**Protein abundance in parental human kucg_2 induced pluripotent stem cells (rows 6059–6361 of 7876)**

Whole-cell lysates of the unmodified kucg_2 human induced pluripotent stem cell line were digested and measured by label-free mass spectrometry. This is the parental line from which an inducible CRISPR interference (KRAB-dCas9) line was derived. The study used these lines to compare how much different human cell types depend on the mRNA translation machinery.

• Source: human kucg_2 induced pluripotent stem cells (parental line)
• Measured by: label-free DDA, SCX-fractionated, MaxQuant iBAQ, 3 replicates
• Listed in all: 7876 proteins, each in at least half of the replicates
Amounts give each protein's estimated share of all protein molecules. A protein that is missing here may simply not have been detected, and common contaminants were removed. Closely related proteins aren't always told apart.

| gene name | name | share (ppm) | detected in |
| --- | --- | --- | --- |
| GGA3 | ADP-ribosylation factor-binding protein GGA3 | 1.8 | 3/3 |
| SLC38A9 | Neutral amino acid transporter 9 | 1.8 | 3/3 |
| DENND11 | DENN domain-containing protein 11 | 1.8 | 3/3 |
| TMEM259 | Membralin | 1.8 | 3/3 |
| CDR2L | Cerebellar degeneration-related protein 2-like | 1.8 | 3/3 |
| CCDC88A | Girdin | 1.8 | 3/3 |
| CHST4 | Carbohydrate sulfotransferase 4 | 1.8 | 3/3 |
| DTNA | Dystrobrevin alpha | 1.8 | 3/3 |
| FIZ1 | Flt3-interacting zinc finger protein 1 | 1.8 | 3/3 |
| ALKBH6 | Probable RNA/DNA demethylase ALKBH6 | 1.8 | 3/3 |
| RSPRY1 | RING finger and SPRY domain-containing protein 1 | 1.8 | 3/3 |
| GRHL2 | Grainyhead-like protein 2 homolog | 1.8 | 3/3 |
| RBFA | Putative ribosome-binding factor A, mitochondrial | 1.8 | 3/3 |
| NFKB1 | Nuclear factor NF-kappa-B p105 subunit | 1.8 | 3/3 |
| FBXO28 | F-box only protein 28 | 1.8 | 3/3 |
| ASAP3 | Arf-GAP with SH3 domain, ANK repeat and PH domain-containing protein 3 | 1.8 | 3/3 |
| PRPF40B | Pre-mRNA-processing factor 40 homolog B | 1.8 | 3/3 |
| TTYH1 | Protein tweety homolog 1 | 1.8 | 3/3 |
| DCAF11 | DDB1- and CUL4-associated factor 11 | 1.8 | 3/3 |
| TRAM2 | Translocating chain-associated membrane protein 2 | 1.8 | 3/3 |
| FBXL19 | F-box/LRR-repeat protein 19 | 1.8 | 3/3 |
| NUB1 | NEDD8 ultimate buster 1 | 1.8 | 3/3 |
| MTMR10 | Myotubularin-related protein 10 | 1.7 | 3/3 |
| LRRCC1 | Leucine-rich repeat and coiled-coil domain-containing protein 1 | 1.7 | 2/3 |
| RCCD1 | RCC1 domain-containing protein 1 | 1.7 | 3/3 |
| SLC5A3 | Sodium/myo-inositol cotransporter | 1.7 | 2/3 |
| TTC7B | Tetratricopeptide repeat protein 7B | 1.7 | 2/3 |
| MFF | Mitochondrial fission factor | 1.7 | 3/3 |
| MET | Hepatocyte growth factor receptor | 1.7 | 3/3 |
| ERLEC1 | Endoplasmic reticulum lectin 1 | 1.7 | 3/3 |
| RECQL4 | ATP-dependent DNA helicase Q4 | 1.7 | 3/3 |
| NDRG1 | Protein NDRG1 | 1.7 | 2/3 |
| MBLAC2 | Acyl-coenzyme A thioesterase MBLAC2 | 1.7 | 3/3 |
| E4F1 | Transcription factor E4F1 | 1.7 | 3/3 |
| PHF8 | Histone lysine demethylase PHF8 | 1.7 | 3/3 |
| ANKRD49 | Ankyrin repeat domain-containing protein 49 | 1.7 | 2/3 |
| TRIM3 | Tripartite motif-containing protein 3 | 1.7 | 3/3 |
| VPS54 | Vacuolar protein sorting-associated protein 54 | 1.7 | 3/3 |
| PAFAH2 | Platelet-activating factor acetylhydrolase 2, cytoplasmic | 1.7 | 3/3 |
| NLRC3 | NLR family CARD domain-containing protein 3 | 1.7 | 2/3 |
| HIRIP3 | HIRA-interacting protein 3 | 1.7 | 3/3 |
| MFAP3 | Microfibril-associated glycoprotein 3 | 1.7 | 3/3 |
| FIG4 | Polyphosphoinositide phosphatase | 1.7 | 3/3 |
| BCAP29 | B-cell receptor-associated protein 29 | 1.7 | 3/3 |
| LRRC14 | Leucine-rich repeat-containing protein 14 | 1.7 | 3/3 |
| MAN1B1 | Endoplasmic reticulum mannosyl-oligosaccharide 1,2-alpha-mannosidase | 1.7 | 3/3 |
| CLYBL | Citramalyl-CoA lyase, mitochondrial | 1.7 | 3/3 |
| DMXL1 | DmX-like protein 1 | 1.7 | 3/3 |
| OGFOD3 | 2-oxoglutarate and iron-dependent oxygenase domain-containing protein 3 | 1.7 | 3/3 |
| MYCN | N-myc proto-oncogene protein | 1.7 | 3/3 |
| DNAJC12 | DnaJ homolog subfamily C member 12 | 1.7 | 2/3 |
| RNF14 | E3 ubiquitin-protein ligase RNF14 | 1.7 | 3/3 |
| ZNF689 | Zinc finger protein 689 | 1.7 | 3/3 |
| IFT81 | Intraflagellar transport protein 81 homolog | 1.7 | 3/3 |
| GRAMD1B | Protein Aster-B | 1.7 | 3/3 |
| EPHA7 | Ephrin type-A receptor 7 | 1.7 | 3/3 |
| VPS11 | Vacuolar protein sorting-associated protein 11 homolog | 1.7 | 3/3 |
| SESN1 | Sestrin-1 | 1.7 | 3/3 |
| SALL1 | Sal-like protein 1 | 1.7 | 3/3 |
| FAAH | Fatty-acid amide hydrolase 1 | 1.7 | 3/3 |
| DNAH5 | Dynein axonemal heavy chain 5 | 1.7 | 3/3 |
| CWC25 | Pre-mRNA-splicing factor CWC25 homolog | 1.7 | 3/3 |
| PHLDB2 | Pleckstrin homology-like domain family B member 2 | 1.7 | 3/3 |
| SCAP | Sterol regulatory element-binding protein cleavage-activating protein | 1.7 | 3/3 |
| C2CD5 | C2 domain-containing protein 5 | 1.7 | 3/3 |
| TRAPPC6A | Trafficking protein particle complex subunit 6A | 1.7 | 3/3 |
| HOMER3 | Homer protein homolog 3 | 1.7 | 3/3 |
| LRIG1 | Leucine-rich repeats and immunoglobulin-like domains protein 1 | 1.7 | 3/3 |
| ATP1A3 | Sodium/potassium-transporting ATPase subunit alpha-3 | 1.7 | 3/3 |
| PRMT9 | Protein arginine N-methyltransferase 9 | 1.7 | 3/3 |
| NR2F6 | Nuclear receptor subfamily 2 group F member 6 | 1.7 | 3/3 |
| SMG5 | Nonsense-mediated mRNA decay factor SMG5 | 1.7 | 3/3 |
| C16orf96 | Uncharacterized protein C16orf96 | 1.7 | 3/3 |
| HMGXB4 | HMG domain-containing protein 4 | 1.7 | 3/3 |
| SMPD2 | Sphingomyelin phosphodiesterase 2 | 1.7 | 3/3 |
| TOP3A | DNA topoisomerase 3-alpha | 1.7 | 3/3 |
| TMEM164 | Transmembrane protein 164 | 1.7 | 3/3 |
| MED19 | Mediator of RNA polymerase II transcription subunit 19 | 1.7 | 3/3 |
| DYNC2LI1 | Cytoplasmic dynein 2 light intermediate chain 1 | 1.7 | 3/3 |
| MMACHC | Cyanocobalamin reductase / alkylcobalamin dealkylase | 1.7 | 2/3 |
| UBTD2 | Ubiquitin domain-containing protein 2 | 1.7 | 3/3 |
| KLHL36 | Kelch-like protein 36 | 1.7 | 3/3 |
| PLA2G15 | Lysosomal phospholipase A and acyltransferase | 1.7 | 3/3 |
| LENG1 | Leukocyte receptor cluster member 1 | 1.7 | 2/3 |
| DZIP3 | E3 ubiquitin-protein ligase DZIP3 | 1.7 | 3/3 |
| TADA3 | Transcriptional adapter 3 | 1.7 | 3/3 |
| GNA12 | Guanine nucleotide-binding protein subunit alpha-12 | 1.7 | 3/3 |
| FAAP100 | Fanconi anemia core complex-associated protein 100 | 1.7 | 3/3 |
| CDH2 | Cadherin-2 | 1.7 | 3/3 |
| NOTCH2 | Neurogenic locus notch homolog protein 2 | 1.7 | 3/3 |
| LRCH3 | DISP complex protein LRCH3 | 1.7 | 3/3 |
| CC2D1B | Coiled-coil and C2 domain-containing protein 1B | 1.7 | 3/3 |
| SIN3B | Paired amphipathic helix protein Sin3b | 1.7 | 3/3 |
| DDX11 | ATP-dependent DNA helicase DDX11 | 1.6 | 3/3 |
| EPHX2 | Bifunctional epoxide hydrolase 2 | 1.6 | 3/3 |
| PTPN6 | Tyrosine-protein phosphatase non-receptor type 6 | 1.6 | 3/3 |
| ZNF655 | Zinc finger protein 655 | 1.6 | 3/3 |
| DNAJC24 | DnaJ homolog subfamily C member 24 | 1.6 | 3/3 |
| BRAF | Serine/threonine-protein kinase B-raf | 1.6 | 3/3 |
| HASPIN | Serine/threonine-protein kinase haspin | 1.6 | 3/3 |
| BARD1 | BRCA1-associated RING domain protein 1 | 1.6 | 3/3 |
| RAB24 | Ras-related protein Rab-24 | 1.6 | 3/3 |
| NBEA | Neurobeachin | 1.6 | 3/3 |
| MCRS1 | Microspherule protein 1 | 1.6 | 3/3 |
| ADNP2 | Activity-dependent neuroprotector homeobox protein 2 | 1.6 | 3/3 |
| HDAC8 | Histone deacetylase 8 | 1.6 | 3/3 |
| COMMD1 | COMM domain-containing protein 1 | 1.6 | 3/3 |
| WDR13 | WD repeat-containing protein 13 | 1.6 | 3/3 |
| TANGO6 | Transport and Golgi organization protein 6 homolog | 1.6 | 3/3 |
| RANBP17 | Ran-binding protein 17 | 1.6 | 3/3 |
| ST6GAL1 | Beta-galactoside alpha-2,6-sialyltransferase 1 | 1.6 | 3/3 |
| FBXO42 | F-box only protein 42 | 1.6 | 3/3 |
| MMADHC | Cobalamin trafficking protein CblD | 1.6 | 3/3 |
| DAPK3 | Death-associated protein kinase 3 | 1.6 | 3/3 |
| CNST | Consortin | 1.6 | 3/3 |
| UGT3A2 | UDP-glucuronosyltransferase 3A2 | 1.6 | 3/3 |
| PYGO2 | Pygopus homolog 2 | 1.6 | 2/3 |
| PLCXD1 | PI-PLC X domain-containing protein 1 | 1.6 | 3/3 |
| TBC1D10B | TBC1 domain family member 10B | 1.6 | 3/3 |
| PPM1L | Protein phosphatase 1L | 1.6 | 3/3 |
| HDAC6 | Protein deacetylase HDAC6 | 1.6 | 3/3 |
| PODXL2 | Podocalyxin-like protein 2 | 1.6 | 3/3 |
| ZBTB7B | Zinc finger and BTB domain-containing protein 7B | 1.6 | 3/3 |
| DPY19L3 | Protein C-mannosyl-transferase DPY19L3 | 1.6 | 3/3 |
| THAP4 | Peroxynitrite isomerase THAP4 | 1.6 | 3/3 |
| ARID4B | AT-rich interactive domain-containing protein 4B | 1.6 | 3/3 |
| PHLDB1 | Pleckstrin homology-like domain family B member 1 | 1.6 | 3/3 |
| AP5M1 | AP-5 complex subunit mu-1 | 1.6 | 3/3 |
| CAMKMT | Calmodulin-lysine N-methyltransferase | 1.6 | 3/3 |
| VASH2 | Tubulinyl-Tyr carboxypeptidase 2 | 1.6 | 3/3 |
| EPS8L1 | Epidermal growth factor receptor kinase substrate 8-like protein 1 | 1.6 | 3/3 |
| RFX1 | MHC class II regulatory factor RFX1 | 1.6 | 3/3 |
| PNPLA2 | Patatin-like phospholipase domain-containing protein 2 | 1.6 | 3/3 |
| ARHGAP5 | Rho GTPase-activating protein 5 | 1.6 | 3/3 |
| EEF2KMT/FAM86B2/FAM86B1 | Protein-lysine N-methyltransferase EEF2KMT | 1.6 | 3/3 |
| PDZD4 | PDZ domain-containing protein 4 | 1.6 | 3/3 |
| NEBL | Nebulette | 1.6 | 3/3 |
| FPGT | Fucose-1-phosphate guanylyltransferase | 1.6 | 3/3 |
| CAMSAP1 | Calmodulin-regulated spectrin-associated protein 1 | 1.6 | 3/3 |
| FBXO45 | F-box/SPRY domain-containing protein 1 | 1.6 | 3/3 |
| CFAP410 | Cilia- and flagella-associated protein 410 | 1.6 | 2/3 |
| NUMBL | Numb-like protein | 1.6 | 3/3 |
| CPT1C | Palmitoyl thioesterase CPT1C | 1.6 | 3/3 |
| SELENOO | Protein adenylyltransferase SelO, mitochondrial | 1.6 | 3/3 |
| ZFP91 | E3 ubiquitin-protein ligase ZFP91 | 1.6 | 3/3 |
| ZNF8 | Zinc finger protein 8 | 1.6 | 3/3 |
| PRR12 | Proline-rich protein 12 | 1.6 | 3/3 |
| MARCHF6 | E3 ubiquitin-protein ligase MARCHF6 | 1.6 | 3/3 |
| APOBEC3B | DNA dC->dU-editing enzyme APOBEC-3B | 1.6 | 3/3 |
| IGSF1 | Immunoglobulin superfamily member 1 | 1.6 | 3/3 |
| SEC14L1 | SEC14-like protein 1 | 1.6 | 2/3 |
| KLHL4 | Kelch-like protein 4 | 1.6 | 3/3 |
| SLC18B1 | MFS-type transporter SLC18B1 | 1.6 | 2/3 |
| GIT2 | ARF GTPase-activating protein GIT2 | 1.6 | 3/3 |
| ZNF805 | Zinc finger protein 805 | 1.6 | 3/3 |
| CTU1 | Cytoplasmic tRNA 2-thiolation protein 1 | 1.6 | 3/3 |
| TJP3 | Tight junction protein ZO-3 | 1.6 | 3/3 |
| DIAPH2 | Protein diaphanous homolog 2 | 1.6 | 3/3 |
| DUSP14 | Dual specificity protein phosphatase 14 | 1.6 | 3/3 |
| OTUD7B | OTU domain-containing protein 7B | 1.6 | 3/3 |
| TMCO6 | Transmembrane and coiled-coil domain-containing protein 6 | 1.6 | 2/3 |
| ACSF2 | Medium-chain acyl-CoA ligase ACSF2, mitochondrial | 1.6 | 3/3 |
| TXNDC15 | Thioredoxin domain-containing protein 15 | 1.6 | 3/3 |
| RASGRP2 | RAS guanyl-releasing protein 2 | 1.6 | 3/3 |
| PLEKHG4 | Puratrophin-1 | 1.6 | 2/3 |
| ZBTB8A | Zinc finger and BTB domain-containing protein 8A | 1.6 | 3/3 |
| CASP7 | Caspase-7 | 1.6 | 3/3 |
| HAPLN3 | Hyaluronan and proteoglycan link protein 3 | 1.6 | 3/3 |
| KBTBD6 | Kelch repeat and BTB domain-containing protein 6 | 1.6 | 3/3 |
| KBTBD7 | Kelch repeat and BTB domain-containing protein 7 | 1.6 | 3/3 |
| SMURF1 | E3 ubiquitin-protein ligase SMURF1 | 1.6 | 2/3 |
| FCHO2 | F-BAR domain only protein 2 | 1.6 | 3/3 |
| USP3 | Ubiquitin carboxyl-terminal hydrolase 3 | 1.6 | 3/3 |
| SOCS2 | Suppressor of cytokine signaling 2 | 1.6 | 3/3 |
| TCF4 | Transcription factor 4 | 1.6 | 3/3 |
| PHACTR2 | Phosphatase and actin regulator 2 | 1.6 | 3/3 |
| TRIT1 | tRNA dimethylallyltransferase | 1.6 | 3/3 |
| AGAP3 | Arf-GAP with GTPase, ANK repeat and PH domain-containing protein 3 | 1.6 | 3/3 |
| UIMC1 | BRCA1-A complex subunit RAP80 | 1.6 | 3/3 |
| WDR7 | WD repeat-containing protein 7 | 1.5 | 3/3 |
| BAD | Bcl2-associated agonist of cell death | 1.5 | 3/3 |
| KIZ | Centrosomal protein kizuna | 1.5 | 3/3 |
| KIF7 | Kinesin-like protein KIF7 | 1.5 | 3/3 |
| OTULINL | Inactive ubiquitin thioesterase OTULINL | 1.5 | 3/3 |
| GDAP2 | Ganglioside-induced differentiation-associated protein 2 | 1.5 | 3/3 |
| DAB2 | Disabled homolog 2 | 1.5 | 3/3 |
| MPP7 | MAGUK p55 subfamily member 7 | 1.5 | 3/3 |
| GALNT12 | Polypeptide N-acetylgalactosaminyltransferase 12 | 1.5 | 3/3 |
| RESF1 | Retroelement silencing factor 1 | 1.5 | 3/3 |
| TLE4 | Transducin-like enhancer protein 4 | 1.5 | 3/3 |
| ATL1 | Atlastin-1 | 1.5 | 3/3 |
| MINDY2 | Ubiquitin carboxyl-terminal hydrolase MINDY-2 | 1.5 | 3/3 |
| CASP9 | Caspase-9 | 1.5 | 2/3 |
| COX18 | Cytochrome c oxidase assembly protein COX18, mitochondrial | 1.5 | 3/3 |
| MBNL1 | Muscleblind-like protein 1 | 1.5 | 2/3 |
| AEN | Apoptosis-enhancing nuclease | 1.5 | 3/3 |
| CEP170B | Centrosomal protein of 170 kDa protein B | 1.5 | 3/3 |
| BCOR | BCL-6 corepressor | 1.5 | 3/3 |
| STBD1 | Starch-binding domain-containing protein 1 | 1.5 | 3/3 |
| PLEKHM2 | Pleckstrin homology domain-containing family M member 2 | 1.5 | 3/3 |
| LENG8 | Leukocyte receptor cluster member 8 | 1.5 | 3/3 |
| FMNL3 | Formin-like protein 3 | 1.5 | 3/3 |
| CCDC88C | Protein Daple | 1.5 | 3/3 |
| TBCK | TBC domain-containing protein kinase-like protein | 1.5 | 3/3 |
| RAD54B | DNA repair and recombination protein RAD54B | 1.5 | 3/3 |
| LIPT2 | Octanoyl-[acyl-carrier-protein]:protein N-octanoyltransferase LIPT2, mitochondrial | 1.5 | 3/3 |
| MTM1 | Myotubularin | 1.5 | 3/3 |
| WRAP73 | WD repeat-containing protein WRAP73 | 1.5 | 3/3 |
| HSP90AA4P | Putative heat shock protein HSP 90-alpha A4 | 1.5 | 3/3 |
| TONSL | Tonsoku-like protein | 1.5 | 3/3 |
| MBD4 | Methyl-CpG-binding domain protein 4 | 1.5 | 3/3 |
| VHL | von Hippel-Lindau disease tumor suppressor | 1.5 | 2/3 |
| ACD | Adrenocortical dysplasia protein homolog | 1.5 | 3/3 |
| TRERF1 | Transcriptional-regulating factor 1 | 1.5 | 3/3 |
| R3HCC1 | R3H and coiled-coil domain-containing protein 1 | 1.5 | 3/3 |
| RAB20 | Ras-related protein Rab-20 | 1.5 | 3/3 |
| UGCG | Ceramide glucosyltransferase | 1.5 | 3/3 |
| FAM118A | Protein FAM118A | 1.5 | 3/3 |
| PRKACB | cAMP-dependent protein kinase catalytic subunit beta | 1.5 | 3/3 |
| SLC12A7 | Solute carrier family 12 member 7 | 1.5 | 3/3 |
| PSTPIP2 | Proline-serine-threonine phosphatase-interacting protein 2 | 1.5 | 3/3 |
| FUCA1 | Tissue alpha-L-fucosidase | 1.5 | 3/3 |
| EHD2 | EH domain-containing protein 2 | 1.5 | 3/3 |
| NSMAF | Protein FAN | 1.5 | 3/3 |
| P4HA2 | Prolyl 4-hydroxylase subunit alpha-2 | 1.5 | 3/3 |
| XPA | DNA repair protein complementing XP-A cells | 1.5 | 3/3 |
| RAVER2 | Ribonucleoprotein PTB-binding 2 | 1.5 | 3/3 |
| PACS2 | Phosphofurin acidic cluster sorting protein 2 | 1.5 | 3/3 |
| OLFML3 | Olfactomedin-like protein 3 | 1.5 | 3/3 |
| ABHD5 | 1-acylglycerol-3-phosphate O-acyltransferase ABHD5 | 1.5 | 3/3 |
| PXK | PX domain-containing protein kinase-like protein | 1.5 | 2/3 |
| PPM1E | Protein phosphatase 1E | 1.5 | 3/3 |
| ZFC3H1 | Zinc finger C3H1 domain-containing protein | 1.5 | 3/3 |
| UBR3 | E3 ubiquitin-protein ligase UBR3 | 1.5 | 3/3 |
| N4BP3 | NEDD4-binding protein 3 | 1.5 | 3/3 |
| MEX3D | RNA-binding protein MEX3D | 1.5 | 3/3 |
| SGPP1 | Sphingosine-1-phosphate phosphatase 1 | 1.5 | 2/3 |
| CDK14 | Cyclin-dependent kinase 14 | 1.5 | 3/3 |
| KLHL25 | Kelch-like protein 25 | 1.5 | 3/3 |
| LMTK2 | Serine/threonine-protein kinase LMTK2 | 1.5 | 3/3 |
| RAB38 | Ras-related protein Rab-38 | 1.5 | 3/3 |
| CCDC18 | Coiled-coil domain-containing protein 18 | 1.5 | 2/3 |
| FANCA | Fanconi anemia group A protein | 1.4 | 3/3 |
| STC2 | Stanniocalcin-2 | 1.4 | 3/3 |
| CEP55 | Centrosomal protein of 55 kDa | 1.4 | 3/3 |
| TUT7 | Terminal uridylyltransferase 7 | 1.4 | 3/3 |
| CADM3 | Cell adhesion molecule 3 | 1.4 | 3/3 |
| KLHDC2 | Kelch domain-containing protein 2 | 1.4 | 3/3 |
| ZDHHC17 | Palmitoyltransferase ZDHHC17 | 1.4 | 3/3 |
| HPCAL1 | Hippocalcin-like protein 1 | 1.4 | 3/3 |
| COMMD2 | COMM domain-containing protein 2 | 1.4 | 3/3 |
| LDLRAP1 | Low density lipoprotein receptor adapter protein 1 | 1.4 | 3/3 |
| ARAP3 | Arf-GAP with Rho-GAP domain, ANK repeat and PH domain-containing protein 3 | 1.4 | 3/3 |
| COL4A1 | Collagen alpha-1(IV) chain | 1.4 | 3/3 |
| CERS1 | Ceramide synthase 1 | 1.4 | 3/3 |
| INO80B | INO80 complex subunit B | 1.4 | 3/3 |
| ARL6 | ADP-ribosylation factor-like protein 6 | 1.4 | 3/3 |
| PUS7L | Pseudouridylate synthase PUS7L | 1.4 | 3/3 |
| ZNF417 | Zinc finger protein 417 | 1.4 | 3/3 |
| PI4K2B | Phosphatidylinositol 4-kinase type 2-beta | 1.4 | 3/3 |
| ATG13 | Autophagy-related protein 13 | 1.4 | 2/3 |
| NACAD | NAC-alpha domain-containing protein 1 | 1.4 | 3/3 |
| VARS2 | Valine--tRNA ligase, mitochondrial | 1.4 | 3/3 |
| PRUNE2 | Protein prune homolog 2 | 1.4 | 3/3 |
| GDAP1L1 | Ganglioside-induced differentiation-associated protein 1-like 1 | 1.4 | 3/3 |
| ADCY9 | Adenylate cyclase type 9 | 1.4 | 3/3 |
| RILPL1 | RILP-like protein 1 | 1.4 | 3/3 |
| TNFRSF10A | Tumor necrosis factor receptor superfamily member 10A | 1.4 | 3/3 |
| MYO19 | Unconventional myosin-XIX | 1.4 | 3/3 |
| LRIF1 | Ligand-dependent nuclear receptor-interacting factor 1 | 1.4 | 3/3 |
| PRMT6 | Protein arginine N-methyltransferase 6 | 1.4 | 3/3 |
| SAV1 | Protein salvador homolog 1 | 1.4 | 3/3 |
| PALS1 | Protein PALS1 | 1.4 | 3/3 |
| CDC42EP4 | Cdc42 effector protein 4 | 1.4 | 3/3 |
| ANKRD13A | Ankyrin repeat domain-containing protein 13A | 1.4 | 3/3 |
| DTX3 | Probable E3 ubiquitin-protein ligase DTX3 | 1.4 | 3/3 |
| CCDC22 | Coiled-coil domain-containing protein 22 | 1.4 | 3/3 |
| ABHD4 | (Lyso)-N-acylphosphatidylethanolamine lipase | 1.4 | 3/3 |
| IFIT5 | Interferon-induced protein with tetratricopeptide repeats 5 | 1.4 | 3/3 |
| RAB42 | Ras-related protein Rab-42 | 1.4 | 3/3 |
| COG8 | Conserved oligomeric Golgi complex subunit 8 | 1.4 | 3/3 |
| C5orf34 | Uncharacterized protein C5orf34 | 1.4 | 3/3 |
| ERCC1 | DNA excision repair protein ERCC-1 | 1.4 | 3/3 |
| ZC3HAV1L | Zinc finger CCCH-type antiviral protein 1-like | 1.4 | 3/3 |
| CRTC3 | CREB-regulated transcription coactivator 3 | 1.4 | 3/3 |
| TM2D3 | TM2 domain-containing protein 3 | 1.4 | 3/3 |
| ZNF761 | Zinc finger protein 761 | 1.4 | 3/3 |
| MAF1 | Repressor of RNA polymerase III transcription MAF1 homolog | 1.4 | 3/3 |
| LCP1 | Plastin-2 | 1.4 | 3/3 |
| CENPC | Centromere protein C | 1.4 | 3/3 |
| SARAF | Store-operated calcium entry-associated regulatory factor | 1.4 | 3/3 |
| PTRH1 | Peptidyl-tRNA hydrolase | 1.4 | 3/3 |
| TENT4B | Terminal nucleotidyltransferase 4B | 1.4 | 3/3 |
| FAM111A | Serine protease FAM111A | 1.4 | 3/3 |
| METTL8 | tRNA N(3)-cytidine methyltransferase METTL8, mitochondrial | 1.4 | 3/3 |
| NOL8 | Nucleolar protein 8 | 1.4 | 3/3 |
| ZBTB21 | Zinc finger and BTB domain-containing protein 21 | 1.4 | 3/3 |
| FOXK2 | Forkhead box protein K2 | 1.4 | 3/3 |
| TMEM129 | E3 ubiquitin-protein ligase TM129 | 1.4 | 2/3 |
| MKRN1 | E3 ubiquitin-protein ligase makorin-1 | 1.4 | 3/3 |
| ZBTB1 | Zinc finger and BTB domain-containing protein 1 | 1.4 | 3/3 |
| RHOF | Rho-related GTP-binding protein RhoF | 1.4 | 2/3 |
| SOS1 | Son of sevenless homolog 1 | 1.4 | 3/3 |